Acetone

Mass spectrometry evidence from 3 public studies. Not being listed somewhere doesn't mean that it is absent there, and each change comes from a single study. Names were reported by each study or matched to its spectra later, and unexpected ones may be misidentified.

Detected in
* blood plasma (Homo sapiens)	1 study
* exhaled breath (Homo sapiens)	1 study
* blood serum (Mus musculus)	1 study